**C4B63_11g40 (urocanate hydratase), Trypanosoma cruzi**

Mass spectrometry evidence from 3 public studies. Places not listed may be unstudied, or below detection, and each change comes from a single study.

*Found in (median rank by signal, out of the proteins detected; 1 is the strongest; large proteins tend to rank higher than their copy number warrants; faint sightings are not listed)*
• cultured cells [#38 of 3200 (1 study)]
• cultured cells (Trypanosoma cruzi with Rattus norvegicus) [#350 of 3100 (1 study)]
• trypomastigotes [#370 of 2300 (1 study)]

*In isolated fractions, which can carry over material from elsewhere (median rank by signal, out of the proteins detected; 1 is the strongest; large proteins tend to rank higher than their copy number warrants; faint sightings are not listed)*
• cultured cells, soluble fraction [#19 of 2000 (1 study)]

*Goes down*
• Trypanosoma cruzi Sylvio X10 amastigotes purified from infected H9-C2 cardiomyocyte cultures vs Trypanosoma cruzi Sylvio X10 epimastigotes from axenic culture; amastigotes vs epimastigotes: 3.4x (n=4)
• Trypanosoma cruzi Sylvio X10 cell culture-derived trypomastigotes from infected H9-C2 cardiomyocyte cultures vs Trypanosoma cruzi Sylvio X10 epimastigotes from axenic culture; cell-derived trypomastigotes vs epimastigotes: 3.8x (n=4)